Trim54 (Tripartite motif-containing protein 54) in Mus musculus

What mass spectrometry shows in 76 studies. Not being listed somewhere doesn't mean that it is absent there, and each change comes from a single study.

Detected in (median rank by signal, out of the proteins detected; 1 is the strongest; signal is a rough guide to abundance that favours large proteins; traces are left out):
- muscle stem cells: #640 of 6900 (1 study)
- muscle: #680 of 3500 (1 study)
- C2C12 myotubes: #940 of 5300 (2 studies, 630 to 1300)
- tibialis anterior muscle: #680 of 2000 (3 studies, 470 to 1200)
- muscle-tendon junction: #970 of 3400 (1 study)
- left ventricle: #1200 of 4700 (6 studies, 680 to 1500)
- skeletal muscle: #990 of 3300 (13 studies, middle half 700 to 1400)
- right ventricle: #1200 of 4800 (4 studies, 880 to 1400)
- gastrocnemius muscle: #1100 of 3400 (5 studies, 280 to 1500)
- diaphragm: #1500 of 6100 (1 study)
- soleus muscle: #1300 of 4500 (6 studies, 530 to 2100)
- heart: #1200 of 3900 (29 studies, middle half 960 to 1700)
- rectus femoris muscle: #1200 of 2700 (1 study)
- heart left ventricle: #1500 of 4200 (5 studies, 760 to 3500)
- quadriceps muscle: #1700 of 4700 (2 studies, 1500 to 1800)
- left atrium: #1900 of 5300 (2 studies, 1200 to 2500)
- skeletal muscle fibers: #1100 of 1800 (1 study)
- triceps brachii muscle: #1200 of 2000 (1 study)
- heart infarct border zone: #1400 of 2900 (1 study)
- right atrium: #2200 of 5500 (2 studies, 1400 to 2900)
- cardiomyocytes: #2500 of 5800 (2 studies, 1700 to 3200)

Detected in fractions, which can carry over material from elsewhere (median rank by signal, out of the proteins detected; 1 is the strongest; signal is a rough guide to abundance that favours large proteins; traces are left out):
- gastrocnemius muscle, soluble fraction: #770 of 4300 (1 study)
- heart, membranes: #1100 of 4900 (1 study)

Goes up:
- Bud23 knockout (Mck-Cre) vs Cre-negative littermate control, in hearts of 26-day-old Bud23 fl/fl mice: 1.5-fold (n=3)
- cardiac-specific Cox10 knockout vs wild type, in heart of young mice: 1.6-fold (n=5)

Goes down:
- Pkp2 conditional knockout vs control, in right ventricle of mice: 1.5-fold (n=5)
- p300/CBP double knockout (day 5) vs wild type, in tibialis anterior skeletal muscle of adult mice: 1.4-fold (n=3)

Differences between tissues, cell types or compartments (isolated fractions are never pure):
- tendon vs central muscle, in soleus muscle of mice, dissected into parts: 4.2-fold lower (n=4)
- tendon vs muscle-tendon junction, in soleus muscle of mice, dissected into parts: 4.6-fold lower (n=4)

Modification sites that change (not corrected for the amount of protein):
- K168 ubiquitylation (GlyGly on lysine) (Q9ERP3): MuRF1 overexpression vs empty vector control, in tibialis anterior muscle of adult C57BL/6 mice electroporated with plasmid: 6.2-fold higher (n=4)
- K210 ubiquitylation (GlyGly on lysine) (Q9ERP3): MuRF1 overexpression vs empty vector control, in tibialis anterior muscle of adult C57BL/6 mice electroporated with plasmid: quantified only in MuRF1 overexpression (n=4)
- K262 ubiquitylation (GlyGly on lysine) (Q9ERP3): MuRF1 overexpression vs empty vector control, in tibialis anterior muscle of adult C57BL/6 mice electroporated with plasmid: quantified only in MuRF1 overexpression (n=4)
- K289 ubiquitylation (GlyGly on lysine) (Q9ERP3): MuRF1 overexpression vs empty vector control, in tibialis anterior muscle of adult C57BL/6 mice electroporated with plasmid: quantified only in MuRF1 overexpression (n=4)
- K295 ubiquitylation (GlyGly on lysine) (Q9ERP3): MuRF1 overexpression vs empty vector control, in tibialis anterior muscle of adult C57BL/6 mice electroporated with plasmid: quantified only in MuRF1 overexpression (n=4)
- K49 ubiquitylation (GlyGly on lysine) (Q9ERP3): MuRF1 overexpression vs empty vector control, in tibialis anterior muscle of adult C57BL/6 mice electroporated with plasmid: 12-fold higher (n=4)
- K8 ubiquitylation (GlyGly on lysine) (Q9ERP3): MuRF1 overexpression vs empty vector control, in tibialis anterior muscle of adult C57BL/6 mice electroporated with plasmid: quantified only in MuRF1 overexpression (n=4)